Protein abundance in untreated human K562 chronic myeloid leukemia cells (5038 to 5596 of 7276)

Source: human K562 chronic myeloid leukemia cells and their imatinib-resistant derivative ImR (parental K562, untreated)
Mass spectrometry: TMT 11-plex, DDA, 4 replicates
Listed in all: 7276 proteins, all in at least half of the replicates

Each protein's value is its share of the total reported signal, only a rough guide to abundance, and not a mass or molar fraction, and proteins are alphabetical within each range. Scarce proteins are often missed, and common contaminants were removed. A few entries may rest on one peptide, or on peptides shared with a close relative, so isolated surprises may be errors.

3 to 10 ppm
Gene,Protein name
AAMDC,Mth938 domain-containing protein
AASS,"Alpha-aminoadipic semialdehyde synthase, mitochondrial"
ABCA8,ABC-type organic anion transporter ABCA8
ABCC10,ATP-binding cassette sub-family C member 10
ABCC5,ATP-binding cassette sub-family C member 5
ABCD1,ATP-binding cassette sub-family D member 1
ABL2,Tyrosine-protein kinase ABL2
ACCS,1-aminocyclopropane-1-carboxylate synthase-like protein 1
ACOX3,Peroxisomal acyl-coenzyme A oxidase 3
ACSF2,"Medium-chain acyl-CoA ligase ACSF2, mitochondrial"
ACTR8,Actin-related protein 8
ACVR1,Activin receptor type-1
ADIPOR1,Adiponectin receptor protein 1
AFF1,AF4/FMR2 family member 1
AGFG2,Arf-GAP domain and FG repeat-containing protein 2
AGPAT2,1-acyl-sn-glycerol-3-phosphate acyltransferase beta
ALG6,"Dolichyl pyrophosphate Man9GlcNAc2 alpha-1,3-glucosyltransferase"
ALKBH2,DNA oxidative demethylase ALKBH2
ALOX5,Polyunsaturated fatty acid 5-lipoxygenase
ALS2,Alsin
ANAPC10,Anaphase-promoting complex subunit 10
ANK2,Ankyrin-2
ANKRD11,Ankyrin repeat domain-containing protein 11
ANKRD52,Serine/threonine-protein phosphatase 6 regulatory ankyrin repeat subunit C
ANO6,Anoctamin-6
APOBEC3G,DNA dC->dU-editing enzyme APOBEC-3G
APPL1,DCC-interacting protein 13-alpha
AQP1,Aquaporin-1
ARAP3,"Arf-GAP with Rho-GAP domain, ANK repeat and PH domain-containing protein 3"
ARFIP2,Arfaptin-2
ARHGAP21,Rho GTPase-activating protein 21
ARID3B,AT-rich interactive domain-containing protein 3B
ARL14EP,ARL14 effector protein
ARL5B,ADP-ribosylation factor-like protein 5B
ARMC9,LisH domain-containing protein ARMC9
ARMCX3,Armadillo repeat-containing X-linked protein 3
ARV1,Protein ARV1
ASB3,Ankyrin repeat and SOCS box protein 3
ATF6B,Cyclic AMP-dependent transcription factor ATF-6 beta
ATF7IP,Activating transcription factor 7-interacting protein 1
ATG13,Autophagy-related protein 13
ATG2B,Autophagy-related protein 2 homolog B
ATG4C,Cysteine protease ATG4C
ATP13A3,Polyamine-transporting ATPase 13A3
ATP5MJ,"ATP synthase F(0) complex subunit j, mitochondrial"
ATP6V1F,V-type proton ATPase subunit F
ATPAF2,ATP synthase mitochondrial F1 complex assembly factor 2
ATXN3,Ataxin-3
AURKB,Aurora kinase B
B3GAT3,Galactosylgalactosylxylosylprotein 3-beta-glucuronosyltransferase 3
B4GALT3,"Beta-1,4-galactosyltransferase 3"
BACH1,Transcription regulator protein BACH1
BAIAP2L1,BAR/IMD domain-containing adapter protein 2-like 1
BCAS2,Pre-mRNA-splicing factor SPF27
BCL2L12,Bcl-2-like protein 12
BCL7C,B-cell CLL/lymphoma 7 protein family member C
BEND3,BEN domain-containing protein 3
BGN,Biglycan
BHMT,Betaine--homocysteine S-methyltransferase 1
BLTP2,Bridge-like lipid transfer protein family member 2
BNIP2,BCL2/adenovirus E1B 19 kDa protein-interacting protein 2
BRAF,Serine/threonine-protein kinase B-raf
BRCA1,Breast cancer type 1 susceptibility protein
BRF1,Transcription factor IIIB 90 kDa subunit
C11orf98,Uncharacterized protein C11orf98
C19orf47,Uncharacterized protein C19orf47
C1orf198,Uncharacterized protein C1orf198
C8orf33,UPF0488 protein C8orf33
CA3,Carbonic anhydrase 3
CAB39L,Calcium-binding protein 39-like
CALCOCO1,Calcium-binding and coiled-coil domain-containing protein 1
CAPN5,Calpain-5
CASP2,Caspase-2
CASP9,Caspase-9
CASS4,Cas scaffolding protein family member 4
CASTOR2,Cytosolic arginine sensor for mTORC1 subunit 2
CCDC14,Coiled-coil domain-containing protein 14
CCDC158,Coiled-coil domain-containing protein 158
CCDC88C,Protein Daple
CCDC90B,"Coiled-coil domain-containing protein 90B, mitochondrial"
CCNC,Cyclin-C
CCNL1,Cyclin-L1
CCNL2,Cyclin-L2
CCNYL1,Cyclin-Y-like protein 1
CCPG1,Cell cycle progression protein 1
CD300A,CMRF35-like molecule 8
CD33,Myeloid cell surface antigen CD33
CDC42EP4,Cdc42 effector protein 4
CDIN1,CDAN1-interacting nuclease 1
CDK8,Cyclin-dependent kinase 8
CDKN1B,Cyclin-dependent kinase inhibitor 1B
CENPU,Centromere protein U
CEP104,Centrosomal protein of 104 kDa
CEP152,Centrosomal protein of 152 kDa
CEP192,Centrosomal protein of 192 kDa
CEP76,Centrosomal protein of 76 kDa
CES2,Cocaine esterase
CHAC2,Glutathione-specific gamma-glutamylcyclotransferase 2
CHFR,E3 ubiquitin-protein ligase CHFR
CHN1,N-chimaerin
CIC,Protein capicua homolog
CKAP2L,Cytoskeleton-associated protein 2-like
CLK3,Dual specificity protein kinase CLK3
CLN3,Battenin
CLN6,Ceroid-lipofuscinosis neuronal protein 6
CLSPN,Claspin
CNOT4,CCR4-NOT transcription complex subunit 4
CNST,Consortin
COA4,"Cytochrome c oxidase assembly factor 4 homolog, mitochondrial"
COL14A1,Collagen alpha-1(XIV) chain
COL1A2,Collagen alpha-2(I) chain
COL2A1,Collagen alpha-1(II) chain
COL3A1,Collagen alpha-1(III) chain
COP1,E3 ubiquitin-protein ligase COP1
COPS7A,COP9 signalosome complex subunit 7a
COQ9,"Ubiquinone biosynthesis protein COQ9, mitochondrial"
COX15,Heme A synthase COX15
CP,Ceruloplasmin
CPVL,Probable serine carboxypeptidase CPVL
CREB1,Cyclic AMP-responsive element-binding protein 1
CRIPT,Cysteine-rich PDZ-binding protein
CRTC2,CREB-regulated transcription coactivator 2
CRYAB,Alpha-crystallin B chain
CRYM,Ketimine reductase mu-crystallin
CYB5A,Cytochrome b5
CYSTM1,Cysteine-rich and transmembrane domain-containing protein 1
CYTH1,Cytohesin-1
DAB2,Disabled homolog 2
DAG1,Dystroglycan 1
DAGLB,Diacylglycerol lipase-beta
DAPK3,Death-associated protein kinase 3
DCAF10,DDB1- and CUL4-associated factor 10
DCAF11,DDB1- and CUL4-associated factor 11
DCAF12,DDB1- and CUL4-associated factor 12
DCAF15,DDB1- and CUL4-associated factor 15
DCAF4,DDB1- and CUL4-associated factor 4
DDB2,DNA damage-binding protein 2
DDX12P,Putative ATP-dependent DNA helicase DDX12
DDX19B,ATP-dependent RNA helicase DDX19B
DEGS1,Sphingolipid delta(4)-desaturase DES1
DENND1A,DENN domain-containing protein 1A
DENND4B,DENN domain-containing protein 4B
DERL2,Derlin-2
DGAT1,Diacylglycerol O-acyltransferase 1
DHRS7B,Dehydrogenase/reductase SDR family member 7B
DHX35,Probable ATP-dependent RNA helicase DHX35
DIPK2A,Divergent protein kinase domain 2A
DNAJC16,DnaJ homolog subfamily C member 16
DNAJC30,"DnaJ homolog subfamily C member 30, mitochondrial"
DNM1,Dynamin-1
DNMT3A,DNA (cytosine-5)-methyltransferase 3A
DNTTIP1,Deoxynucleotidyltransferase terminal-interacting protein 1
DOCK9,Dedicator of cytokinesis protein 9
DOP1B,Protein DOP1B
DPCD,Protein DPCD
DPP8,Dipeptidyl peptidase 8
DSCC1,Sister chromatid cohesion protein DCC1
DSN1,Kinetochore-associated protein DSN1 homolog
DTWD2,tRNA-uridine aminocarboxypropyltransferase 2
DUSP23,Dual specificity protein phosphatase 23
EEF1AKMT4,EEF1A lysine methyltransferase 4
EFEMP1,EGF-containing fibulin-like extracellular matrix protein 1
EIF2AK1,Eukaryotic translation initiation factor 2-alpha kinase 1
EIF4ENIF1,Eukaryotic translation initiation factor 4E transporter
ELK1,ETS domain-containing protein Elk-1
ELP5,Elongator complex protein 5
EMC2,ER membrane protein complex subunit 2
ENGASE,Cytosolic endo-beta-N-acetylglucosaminidase
ENOSF1,Mitochondrial enolase superfamily member 1
EOGT,EGF domain-specific O-linked N-acetylglucosamine transferase
ERCC6L2,DNA excision repair protein ERCC-6-like 2
ERF,ETS domain-containing transcription factor ERF
ESPL1,Separin
ESRRA,Steroid hormone receptor ERR1
EXT2,Exostosin-2
FAHD1,"Oxaloacetate tautomerase FAHD1, mitochondrial"
FAM111A,Serine protease FAM111A
FAM118A,Protein FAM118A
FAM171A1,Protein FAM171A1
FAM83A,Protein FAM83A
FAM83H,Protein FAM83H
FBXL12,F-box/LRR-repeat protein 12
FBXO11,F-box only protein 11
FBXO3,F-box only protein 3
FCER1G,High affinity immunoglobulin epsilon receptor subunit gamma
FCSK,L-fucose kinase
FEZ2,Fasciculation and elongation protein zeta-2
FIRRM,FIGNL1-interacting regulator of recombination and mitosis
FLVCR1,Choline/ethanolamine transporter FLVCR1
FNBP1,Formin-binding protein 1
FOXO3,Forkhead box protein O3
FOXP4,Forkhead box protein P4
FUNDC1,FUN14 domain-containing protein 1
GAB2,GRB2-associated-binding protein 2
GAL,Galanin peptides
GALNT11,Polypeptide N-acetylgalactosaminyltransferase 11
GALNT12,Polypeptide N-acetylgalactosaminyltransferase 12
GALNT4,Polypeptide N-acetylgalactosaminyltransferase 4
GAMT,Guanidinoacetate N-methyltransferase
GDE1,Glycerophosphodiester phosphodiesterase 1
GEMIN8,Gem-associated protein 8
GGA1,ADP-ribosylation factor-binding protein GGA1
GGPS1,Geranylgeranyl pyrophosphate synthase
GIGYF1,GRB10-interacting GYF protein 1
GIT1,ARF GTPase-activating protein GIT1
GMFG,Glia maturation factor gamma
GMPPB,Mannose-1-phosphate guanylyltransferase catalytic subunit beta
GON4L,GON-4-like protein
GPANK1,G patch domain and ankyrin repeat-containing protein 1
GPBP1,Vasculin
GPR107,Protein GPR107
GPSM1,G-protein-signaling modulator 1
GPX3,Glutathione peroxidase 3
GRB10,Growth factor receptor-bound protein 10
GSDME,Gasdermin-E
GSTCD,Glutathione S-transferase C-terminal domain-containing protein
GTF2A2,Transcription initiation factor IIA subunit 2
GTPBP3,"5-taurinomethyluridine-[tRNA] synthase subunit GTPB3, mitochondrial"
GTPBP6,Putative GTP-binding protein 6
GTSE1,G2 and S phase-expressed protein 1
GULP1,PTB domain-containing engulfment adapter protein 1
H2BC1,Histone H2B type 1-A
HEATR5A,HEAT repeat-containing protein 5A
HEBP1,Heme-binding protein 1
HGFAC,Hepatocyte growth factor activator serine protease
HIKESHI,Protein Hikeshi
HOXB4,Homeobox protein Hox-B4
HSP90AB3P,Putative heat shock protein HSP 90-beta-3
HYCC1,Hyccin
IFITM3,Interferon-induced transmembrane protein 3
IFNGR1,Interferon gamma receptor 1
IFT122,Intraflagellar transport protein 122 homolog
IFT56,Intraflagellar transport protein 56
IFT88,Intraflagellar transport protein 88 homolog
IGSF3,Immunoglobulin superfamily member 3
INPP4A,Inositol polyphosphate-4-phosphatase type I A
INPP5D,"Phosphatidylinositol 3,4,5-trisphosphate 5-phosphatase 1"
INTS10,Integrator complex subunit 10
IPO13,Importin-13
ITGB3,Integrin beta-3
ITGB5,Integrin beta-5
ITPRID2,Protein ITPRID2
JADE1,Protein Jade-1
KANSL3,KAT8 regulatory NSL complex subunit 3
KCT2,Keratinocyte-associated transmembrane protein 2
KCTD3,BTB/POZ domain-containing protein KCTD3
KDELR1,ER lumen protein-retaining receptor 1
KDM1B,Lysine-specific histone demethylase 2
KDSR,3-ketodihydrosphingosine reductase
KGD4,Alpha-ketoglutarate dehydrogenase component 4
KIF16B,Kinesin-like protein KIF16B
KIFAP3,Kinesin-associated protein 3
KLHL12,Kelch-like protein 12
KMT2B,Histone-lysine N-methyltransferase 2B
KNSTRN,Small kinetochore-associated protein
LAMB1,Laminin subunit beta-1
LAMTOR2,Ragulator complex protein LAMTOR2
LARP1B,La-related protein 1B
LCAT,Phosphatidylcholine-sterol acyltransferase
LDAH,Lipid droplet-associated hydrolase
LIAS,"Lipoyl synthase, mitochondrial"
LIN7C,Protein lin-7 homolog C
LIPN,Lipase member N
LLGL1,Lethal(2) giant larvae protein homolog 1
LPA,Apolipoprotein(a)
LRCH1,Leucine-rich repeat and calponin homology domain-containing protein 1
LRRC41,Leucine-rich repeat-containing protein 41
LTBP4,Latent-transforming growth factor beta-binding protein 4
LYSMD2,LysM and putative peptidoglycan-binding domain-containing protein 2
LZIC,Protein LZIC
LZTFL1,Leucine zipper transcription factor-like protein 1
MAGI1,"Membrane-associated guanylate kinase, WW and PDZ domain-containing protein 1"
MAP2K4,Dual specificity mitogen-activated protein kinase kinase 4
MAP3K5,Mitogen-activated protein kinase kinase kinase 5
MAP7D3,MAP7 domain-containing protein 3
MAPDA,N6-Methyl-AMP deaminase
MAPK1IP1L,MAPK-interacting and spindle-stabilizing protein-like
MAT1A,S-adenosylmethionine synthase isoform type-1
MCM10,Protein MCM10 homolog
ME1,NADP-dependent malic enzyme
MED13,Mediator of RNA polymerase II transcription subunit 13
MELTF,Melanotransferrin
METTL17,"Ribosome assembly protein METTL17, mitochondrial"
MFF,Mitochondrial fission factor
MFSD10,Major facilitator superfamily domain-containing protein 10
MICAL1,[F-actin]-monooxygenase MICAL1
MICU2,"Calcium uptake protein 2, mitochondrial"
MIEF1,Mitochondrial dynamics protein MIEF1
MMS22L,Protein MMS22-like
MOCS3,Adenylyltransferase and sulfurtransferase MOCS3
MON1B,Vacuolar fusion protein MON1 homolog B
MOSPD2,Motile sperm domain-containing protein 2
MPHOSPH6,M-phase phosphoprotein 6
MRM1,"rRNA methyltransferase 1, mitochondrial"
MRPL28,Large ribosomal subunit protein bL28m
MRPL42,Large ribosomal subunit protein mL42
MRPL53,Large ribosomal subunit protein mL53
MRPL54,Large ribosomal subunit protein mL54
MRPS16,Small ribosomal subunit protein bS16m
MRPS26,Small ribosomal subunit protein mS26
MSL2,E3 ubiquitin-protein ligase MSL2
MTCL2,Microtubule cross-linking factor 2
MTM1,Myotubularin
MYL6B,Myosin light chain 6B
MYO1F,Unconventional myosin-If
N4BP2,NEDD4-binding protein 2
NAGLU,Alpha-N-acetylglucosaminidase
NAV1,Neuron navigator 1
NAXD,ATP-dependent (S)-NAD(P)H-hydrate dehydratase
NCAM1,Neural cell adhesion molecule 1
NCKAP5L,Nck-associated protein 5-like
NCOA1,Nuclear receptor coactivator 1
NCOA6,Nuclear receptor coactivator 6
NCR3LG1,Natural cytotoxicity triggering receptor 3 ligand 1
NDFIP1,NEDD4 family-interacting protein 1
NDUFA13,NADH dehydrogenase [ubiquinone] 1 alpha subcomplex subunit 13
NEK1,Serine/threonine-protein kinase Nek1
NEU3,Sialidase-3
NFATC2,"Nuclear factor of activated T-cells, cytoplasmic 2"
NFIA,Nuclear factor 1 A-type
NFKB2,Nuclear factor NF-kappa-B p100 subunit
NHERF2,Na(+)/H(+) exchange regulatory cofactor NHE-RF2
NHSL3,NHS-like protein 3
NKAPD1,Uncharacterized protein NKAPD1
NKIRAS2,NF-kappa-B inhibitor-interacting Ras-like protein 2
NLRP2,"NACHT, LRR and PYD domains-containing protein 2"
NOCT,Nocturnin
NOL4L,Nucleolar protein 4-like
NOMO3,BOS complex subunit NOMO3
NOTCH1,Neurogenic locus notch homolog protein 1
NOVA2,RNA-binding protein Nova-2
NPL,N-acetylneuraminate lyase
NRAS,GTPase NRas
NRBF2,Nuclear receptor-binding factor 2
NRP2,Neuropilin-2
NSD1,"Histone-lysine N-methyltransferase, H3 lysine-36 specific"
NSMCE1,Non-structural maintenance of chromosomes element 1 homolog
NT5C3A,Cytosolic 5'-nucleotidase 3A
NUDT16,U8 snoRNA-decapping enzyme
NUFIP1,FMR1-interacting protein NUFIP1
NXF2,Nuclear RNA export factor 2
OGFOD2,2-oxoglutarate and iron-dependent oxygenase domain-containing protein 2
P4HA2,Prolyl 4-hydroxylase subunit alpha-2
PARD3,Partitioning defective 3 homolog
PARP12,Protein mono-ADP-ribosyltransferase PARP12
PARP2,Poly [ADP-ribose] polymerase 2
PCLO,Protein piccolo
PCSK9,Proprotein convertase subtilisin/kexin type 9
PDCL,Phosducin-like protein
PDK1,"[Pyruvate dehydrogenase (acetyl-transferring)] kinase isozyme 1, mitochondrial"
PECAM1,Platelet endothelial cell adhesion molecule
PEX16,Peroxisomal membrane protein PEX16
PEX19,Peroxisomal biogenesis factor 19
PFKFB3,"6-phosphofructo-2-kinase/fructose-2,6-bisphosphatase 3"
PHF1,PHD finger protein 1
PHF19,PHD finger protein 19
PHF2,Lysine-specific demethylase PHF2
PHF8,Histone lysine demethylase PHF8
PHKA1,"Phosphorylase b kinase regulatory subunit alpha, skeletal muscle isoform"
PI4K2B,Phosphatidylinositol 4-kinase type 2-beta
PIAS1,E3 SUMO-protein ligase PIAS1
PIH1D1,PIH1 domain-containing protein 1
PIWIL4,Piwi-like protein 4
PKP2,Plakophilin-2
PLA2G4A,Cytosolic phospholipase A2
PLBD1,Phospholipase B-like 1
PLCB2,"1-phosphatidylinositol 4,5-bisphosphate phosphodiesterase beta-2"
PLCH1,"1-phosphatidylinositol 4,5-bisphosphate phosphodiesterase eta-1"
PLEKHA2,Pleckstrin homology domain-containing family A member 2
PLEKHM2,Pleckstrin homology domain-containing family M member 2
PLEKHO2,Pleckstrin homology domain-containing family O member 2
PMS1,PMS1 protein homolog 1
PMVK,Phosphomevalonate kinase
PNKD,Probable thioesterase PNKD
PNPLA6,Patatin-like phospholipase domain-containing protein 6
POC5,Centrosomal protein POC5
POGLUT1,Protein O-glucosyltransferase 1
POLR2F,"DNA-directed RNA polymerases I, II, and III subunit RPABC2"
POLR3H,DNA-directed RNA polymerase III subunit RPC8
POMGNT2,"Protein O-linked-mannose beta-1,4-N-acetylglucosaminyltransferase 2"
PON2,Serum paraoxonase/arylesterase 2
PPIC,Peptidyl-prolyl cis-trans isomerase C
PPP1R12C,Protein phosphatase 1 regulatory subunit 12C
PPP1R14B,Protein phosphatase 1 regulatory subunit 14B
PPP1R14C,Protein phosphatase 1 regulatory subunit 14C
PPP1R35,Protein phosphatase 1 regulatory subunit 35
PPP2R5E,Serine/threonine-protein phosphatase 2A 56 kDa regulatory subunit epsilon isoform
PPP3CB,Serine/threonine-protein phosphatase 2B catalytic subunit beta isoform
PRDM15,PR domain zinc finger protein 15
PRG4,Proteoglycan 4
PRKRIP1,PRKR-interacting protein 1
PRSS21,Testisin
PRXL2B,Prostamide/prostaglandin F synthase
PSMB10,Proteasome subunit beta type-10
PSPH,Phosphoserine phosphatase
PTBP2,Polypyrimidine tract-binding protein 2
PTDSS2,Phosphatidylserine synthase 2
PTPRF,Receptor-type tyrosine-protein phosphatase F
PTS,6-pyruvoyl tetrahydrobiopterin synthase
PTTG1,Securin
PWWP2A,PWWP domain-containing protein 2A
PYCR3,Pyrroline-5-carboxylate reductase 3
PYROXD1,Pyridine nucleotide-disulfide oxidoreductase domain-containing protein 1
RABGEF1,Rab5 GDP/GTP exchange factor
RAD54L2,Helicase ARIP4
RC3H2,Roquin-2
RCCD1,RCC1 domain-containing protein 1
RCE1,CAAX prenyl protease 2
RCN3,Reticulocalbin-3
RELCH,RAB11-binding protein RELCH
RETSAT,"All-trans-retinol 13,14-reductase"
REXO1,RNA exonuclease 1 homolog
REXO5,RNA exonuclease 5
RHOBTB3,Rho-related BTB domain-containing protein 3
RIMOC1,RAB7A-interacting MON1-CCZ1 complex subunit 1
RIPK2,Receptor-interacting serine/threonine-protein kinase 2
RMDN2,Regulator of microtubule dynamics protein 2
RNASEH1,Ribonuclease H1
RNF167,E3 ubiquitin-protein ligase RNF167
RNF169,E3 ubiquitin-protein ligase RNF169
RNF31,E3 ubiquitin-protein ligase RNF31
ROBO2,Roundabout homolog 2
RPL3L,Ribosomal protein uL3-like
RPRD1A,Regulation of nuclear pre-mRNA domain-containing protein 1A
RPS6KC1,Ribosomal protein S6 kinase delta-1
RTEL1,Regulator of telomere elongation helicase 1
S100A6,Protein S100-A6
SACS,Sacsin
SAMD9,Sterile alpha motif domain-containing protein 9
SASS6,Spindle assembly abnormal protein 6 homolog
SCO2,"Protein SCO2 homolog, mitochondrial"
SCRN3,Secernin-3
SDC3,Syndecan-3
SDF2,Stromal cell-derived factor 2
SENP6,Sentrin-specific protease 6
SENP7,Sentrin-specific protease 7
SERINC3,Serine incorporator 3
SF3B5,Splicing factor 3B subunit 5
SFXN4,Sideroflexin-4
SGPL1,Sphingosine-1-phosphate lyase 1
SH3BGR,SH3 domain-binding glutamic acid-rich protein
SH3BGRL2,SH3 domain-binding glutamic acid-rich-like protein 2
SH3BP5,SH3 domain-binding protein 5
SH3GLB2,Endophilin-B2
SHKBP1,SH3KBP1-binding protein 1
SHOC2,Leucine-rich repeat protein SHOC-2
SHROOM1,Protein Shroom1
SIPA1L1,Signal-induced proliferation-associated 1-like protein 1
SKAP2,Src kinase-associated phosphoprotein 2
SLC11A2,Natural resistance-associated macrophage protein 2
SLC12A4,Solute carrier family 12 member 4
SLC20A2,Sodium-dependent phosphate transporter 2
SLC25A33,Solute carrier family 25 member 33
SLC30A6,Zinc transporter 6
SLC35F2,Solute carrier family 35 member F2
SLC39A3,Zinc transporter ZIP3
SLC44A1,Choline transporter-like protein 1
SLC48A1,Heme transporter HRG1
SLC7A6OS,Probable RNA polymerase II nuclear localization protein SLC7A6OS
SLC9A6,Sodium/hydrogen exchanger 6
SMAD3,Mothers against decapentaplegic homolog 3
SMTN,Smoothelin
SMYD2,N-lysine methyltransferase SMYD2
SNX15,Sorting nexin-15
SP3,Transcription factor Sp3
SP6,Transcription factor Sp6
SPC25,Kinetochore protein Spc25
SPG11,Spatacsin
SRA1,Steroid receptor RNA activator 1
SRF,Serum response factor
SS18L1,Calcium-responsive transactivator
STAB1,Stabilin-1
STIM2,Stromal interaction molecule 2
SULT1A3,Sulfotransferase 1A3
SURF1,Surfeit locus protein 1
SYNJ2,Synaptojanin-2
TADA2B,Transcriptional adapter 2-beta
TAF5,Transcription initiation factor TFIID subunit 5
TANGO6,Transport and Golgi organization protein 6 homolog
TARS3,"Threonine--tRNA ligase 2, cytoplasmic"
TASOR2,Protein TASOR 2
TBC1D22A,TBC1 domain family member 22A
TBC1D24,TBC1 domain family member 24
TBC1D9B,TBC1 domain family member 9B
TBPL1,TATA box-binding protein-like 1
TCF4,Transcription factor 4
TCP11,T-complex protein 11 homolog
TECPR1,Tectonin beta-propeller repeat-containing protein 1
TFAP4,Transcription factor AP-4
TFDP2,Transcription factor Dp-2
TGFBI,Transforming growth factor-beta-induced protein ig-h3
TGFBR1,TGF-beta receptor type-1
TGFBRAP1,Transforming growth factor-beta receptor-associated protein 1
THAP12,52 kDa repressor of the inhibitor of the protein kinase
TIMM22,Mitochondrial import inner membrane translocase subunit Tim22
TJAP1,Tight junction-associated protein 1
TM7SF3,Transmembrane 7 superfamily member 3
TMC6,Transmembrane channel-like protein 6
TMED3,Transmembrane emp24 domain-containing protein 3
TMEM11,"Transmembrane protein 11, mitochondrial"
TMEM135,Transmembrane protein 135
TMEM160,Transmembrane protein 160
TMEM161A,Transmembrane protein 161A
TMEM184C,Transmembrane protein 184C
TMEM268,Transmembrane protein 268
TMLHE,"Trimethyllysine dioxygenase, mitochondrial"
TMTC3,Protein O-mannosyl-transferase TMTC3
TMUB2,Transmembrane and ubiquitin-like domain-containing protein 2
TNKS,Poly [ADP-ribose] polymerase tankyrase-1
TNRC6A,Trinucleotide repeat-containing gene 6A protein
TOMM40L,Mitochondrial import receptor subunit TOM40B
TRAPPC14,Trafficking protein particle complex subunit 14
TRIM32,E3 ubiquitin-protein ligase TRIM32
TRIM41,E3 ubiquitin-protein ligase TRIM41
TRIM5,Tripartite motif-containing protein 5
TRMT11,tRNA (guanine(10)-N(2))-methyltransferase TRMT11
TRMT12,tRNA wybutosine-synthesizing protein 2 homolog
TRMT13,tRNA:m(4)X modification enzyme TRM13 homolog
TRMU,Mitochondrial tRNA-specific 2-thiouridylase 1
TRPM4,Transient receptor potential cation channel subfamily M member 4
TRPS1,Zinc finger transcription factor Trps1
TSC1,Hamartin
TSPAN14,Tetraspanin-14
TSR3,18S rRNA aminocarboxypropyltransferase
TTC7B,Tetratricopeptide repeat protein 7B
TTF1,Transcription termination factor 1
TUBB8B,Tubulin beta 8B
TUBGCP4,Gamma-tubulin complex component 4
TUBGCP6,Gamma-tubulin complex component 6
UAP1L1,UDP-N-acetylhexosamine pyrophosphorylase-like protein 1
UBE2E3,Ubiquitin-conjugating enzyme E2 E3
UNC13B,Protein unc-13 homolog B
URM1,Ubiquitin-related modifier 1
USP9Y,Ubiquitin carboxyl-terminal hydrolase 9Y
UTP23,rRNA-processing protein UTP23 homolog
VAMP8,Vesicle-associated membrane protein 8
VEZF1,Vascular endothelial zinc finger 1
WASHC3,WASH complex subunit 3
WBP4,WW domain-binding protein 4
WDR41,WD repeat-containing protein 41
WDTC1,WD and tetratricopeptide repeats protein 1
WIPI1,WD repeat domain phosphoinositide-interacting protein 1
WT1,Wilms tumor protein
YIPF3,Protein YIPF3
YRDC,Threonylcarbamoyl-AMP synthase
ZBED1,E3 SUMO-protein ligase ZBED1
ZCCHC17,Zinc finger CCHC domain-containing protein 17
ZCCHC9,Zinc finger CCHC domain-containing protein 9
ZDHHC17,Palmitoyltransferase ZDHHC17
ZNF143,Zinc finger protein 143
ZNF184,Zinc finger protein 184
ZNF22,Zinc finger protein 22
ZNF280A,Zinc finger protein 280A
ZNF384,Zinc finger protein 384
ZNF414,Zinc finger protein 414
ZNF579,Zinc finger protein 579
ZNF692,Zinc finger protein 692
ZNF706,Zinc finger protein 706
ZNF768,Zinc finger protein 768